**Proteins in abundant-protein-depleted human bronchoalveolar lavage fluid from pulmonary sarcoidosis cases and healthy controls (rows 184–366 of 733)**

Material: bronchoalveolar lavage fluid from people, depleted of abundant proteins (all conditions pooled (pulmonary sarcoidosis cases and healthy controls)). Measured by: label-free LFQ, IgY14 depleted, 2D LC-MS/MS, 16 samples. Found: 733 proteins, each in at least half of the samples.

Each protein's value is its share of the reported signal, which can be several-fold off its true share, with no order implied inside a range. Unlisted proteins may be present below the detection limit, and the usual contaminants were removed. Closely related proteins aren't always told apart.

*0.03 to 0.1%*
ALDH2, Aldehyde dehydrogenase, mitochondrial
APCS, Serum amyloid P-component
APEH, Acylamino-acid-releasing enzyme
APOA1, Apolipoprotein A-I
APOA4, Apolipoprotein A-IV
APOE, Apolipoprotein E
APOH, Beta-2-glycoprotein 1
ARHGDIB, Rho GDP-dissociation inhibitor 2
B2M, Beta-2-microglobulin
BST1, ADP-ribosyl cyclase/cyclic ADP-ribose hydrolase 2
BTD, Biotinidase
C1S, Complement C1s subcomponent
C6, Complement component C6
CBR1, Carbonyl reductase [NADPH] 1
CES1, Liver carboxylesterase 1
CFL1, Cofilin-1
CPPED1, Serine/threonine-protein phosphatase CPPED1
CROCC, Rootletin
CTSB, Cathepsin B
EFEMP1, EGF-containing fibulin-like extracellular matrix protein 1
EML2, Echinoderm microtubule-associated protein-like 2
FCGR3A/FCGR3B, Low affinity immunoglobulin gamma Fc region receptor III-A
FLNA, Filamin-A
GALM, Galactose mutarotase
GDI1, Rab GDP dissociation inhibitor alpha
GLO1, Lactoylglutathione lyase
GNS, N-acetylglucosamine-6-sulfatase
GSR, Glutathione reductase, mitochondrial
IDH1, Isocitrate dehydrogenase [NADP] cytoplasmic
IGFALS, Insulin-like growth factor-binding protein complex acid labile subunit
ITIH4, Inter-alpha-trypsin inhibitor heavy chain H4
KLK11, Kallikrein-11
LEG1, Protein LEG1 homolog
LRP1, Prolow-density lipoprotein receptor-related protein 1
NAPSA, Napsin-A
NRP2, Neuropilin-2
NTM, Neurotrimin
PEPD, Xaa-Pro dipeptidase
PLXND1, Plexin-D1
PRDX5, Peroxiredoxin-5, mitochondrial
PROM1, Prominin-1
PSMA3, Proteasome subunit alpha type-3
PSMB2, Proteasome subunit beta type-2
PTGDS, Prostaglandin-H2 D-isomerase
QDPR, Dihydropteridine reductase
RNH1, Ribonuclease inhibitor
RNPEP, Aminopeptidase B
SERPINA6, Corticosteroid-binding globulin
SERPINA7, Thyroxine-binding globulin
SERPIND1, Heparin cofactor 2
SFN, 14-3-3 protein sigma
SPINT1, Kunitz-type protease inhibitor 1
TTR, Transthyretin
WDR1, WD repeat-containing protein 1

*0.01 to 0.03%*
ABHD14B, Putative protein-lysine deacylase ABHD14B
ACO1, Cytoplasmic aconitate hydratase
ADH5, Alcohol dehydrogenase class-3
AHCY, Adenosylhomocysteinase
AK1, Adenylate kinase isoenzyme 1
AKR1C2, Aldo-keto reductase family 1 member C2
ALPL, Alkaline phosphatase, tissue-nonspecific isozyme
ARHGDIA, Rho GDP-dissociation inhibitor 1
ATRN, Attractin
BCAM, Basal cell adhesion molecule
C11orf54, Ester hydrolase C11orf54
C1QB, Complement C1q subcomponent subunit B
C1QC, Complement C1q subcomponent subunit C
C2, Complement C2
C9, Complement component C9
CAPZA1, F-actin-capping protein subunit alpha-1
CAPZB, F-actin-capping protein subunit beta
CBR3, Carbonyl reductase [NADPH] 3
CD59, CD59 glycoprotein
CFH, Complement factor H
CFHR2, Complement factor H-related protein 2
CHI3L2, Chitinase-3-like protein 2
CLEC3B, Tetranectin
CLIC6, Chloride intracellular channel protein 6
CPN1, Carboxypeptidase N catalytic chain
CPN2, Carboxypeptidase N subunit 2
CST6, Cystatin-M
CTSS, Cathepsin S
CTSZ, Cathepsin Z
DNASE2, Deoxyribonuclease-2-alpha
DPEP2, Dipeptidase 2
DPP7, Dipeptidyl peptidase 2
EEF1A1P5/EEF1A1/EEF1A2, Putative elongation factor 1-alpha-like 3
EHD4, EH domain-containing protein 4
F11R, Junctional adhesion molecule A
FAH, Fumarylacetoacetase
FAM3B, Protein FAM3B
FBP2, Fructose-1,6-bisphosphatase isozyme 2
FDPS, Farnesyl pyrophosphate synthase
FGA, Fibrinogen alpha chain
FGB, Fibrinogen beta chain
FGG, Fibrinogen gamma chain
FLNB, Filamin-B
FN1, Fibronectin
FOLR1, Folate receptor alpha
GAA, Lysosomal alpha-glucosidase
GALNT5, Polypeptide N-acetylgalactosaminyltransferase 5
GGCT, Gamma-glutamylcyclotransferase
GNAS/GNAL, Guanine nucleotide-binding protein G(s) subunit alpha isoforms XLas
GPC1, Glypican-1
GPX3, Glutathione peroxidase 3
GSTA1, Glutathione S-transferase A1
HABP2, Factor VII-activating protease
HAGH, Hydroxyacylglutathione hydrolase, mitochondrial
HBA1, Hemoglobin subunit alpha
HBB, Hemoglobin subunit beta
HEXA, Beta-hexosaminidase subunit alpha
HEXB, Beta-hexosaminidase subunit beta
HLA-DRB1, HLA class II histocompatibility antigen, DRB1 beta chain
HSPH1, Heat shock protein 105 kDa
IGHV3-15/IGHV3-72, Immunoglobulin heavy variable 3-15
IGKV2-30, Immunoglobulin kappa variable 2-30
IGLV3-21/IGLV3-9/IGLV3-12, Immunoglobulin lambda variable 3-21
IL6ST, Interleukin-6 receptor subunit beta
IMPA1, Inositol monophosphatase 1
ITIH3, Inter-alpha-trypsin inhibitor heavy chain H3
LDHA, L-lactate dehydrogenase A chain
LPO, Lactoperoxidase
LRRN4, Leucine-rich repeat neuronal protein 4
LXN, Latexin
MIF, Macrophage migration inhibitory factor
MPST, 3-mercaptopyruvate sulfurtransferase
MSLN, Mesothelin
MUC4, Mucin-4
NAGLU, Alpha-N-acetylglucosaminidase
NANS, N-acetylneuraminate-9-phosphate synthase
NAXE, NAD(P)H-hydrate epimerase
NECTIN2, Nectin-2
NEO1, Neogenin
NQO2, Ribosyldihydronicotinamide dehydrogenase [quinone]
NUTF2, Nuclear transport factor 2
OSCAR, Osteoclast-associated immunoglobulin-like receptor
P4HB, Protein disulfide-isomerase
PDIA4, Protein disulfide-isomerase A4
PKM, Pyruvate kinase PKM
PLD3, 5'-3' exonuclease PLD3
PLS3, Plastin-3
PLXDC2, Plexin domain-containing protein 2
PODXL, Podocalyxin
PROCR, Endothelial protein C receptor
PROS1, Vitamin K-dependent protein S
PSMA2, Proteasome subunit alpha type-2
PSMA4, Proteasome subunit alpha type-4
PSMB1, Proteasome subunit beta type-1
PSMB10, Proteasome subunit beta type-10
PSMB4, Proteasome subunit beta type-4
PSMB6, Proteasome subunit beta type-6
PSMB9, Proteasome subunit beta type-9
PTPRF, Receptor-type tyrosine-protein phosphatase F
PTPRJ, Receptor-type tyrosine-protein phosphatase eta
PTPRS, Receptor-type tyrosine-protein phosphatase S
PVR, Poliovirus receptor
QPRT, Nicotinate-nucleotide pyrophosphorylase [carboxylating]
QSOX1, Sulfhydryl oxidase 1
RAC1/RAC3, Ras-related C3 botulinum toxin substrate 1
S100A11, Protein S100-A11
S100A6, Protein S100-A6
S100A9, Protein S100-A9
SCRN1, Secernin-1
SH3BGRL, Adapter SH3BGRL
SH3BGRL3, SH3 domain-binding glutamic acid-rich-like protein 3
SIRPB1, Signal-regulatory protein beta-1
SLC44A2, Choline transporter-like protein 2
SMIM22, Small integral membrane protein 22
SOD3, Extracellular superoxide dismutase [Cu-Zn]
TCN1, Transcobalamin-1
TGFBI, Transforming growth factor-beta-induced protein ig-h3
TMC5, Transmembrane channel-like protein 5
TP53I3, Quinone oxidoreductase PIG3
TPM3, Tropomyosin alpha-3 chain
TUBA1B, Tubulin alpha-1B chain
TUBB4B/TUBB4A, Tubulin beta-4B chain
TXNDC17, Thioredoxin domain-containing protein 17
UBE2V1, Ubiquitin-conjugating enzyme E2 variant 1
UFC1, Ubiquitin-fold modifier-conjugating enzyme 1
VCL, Vinculin
WARS1, Tryptophan--tRNA ligase, cytoplasmic
XPNPEP1, Xaa-Pro aminopeptidase 1
YWHAQ, 14-3-3 protein theta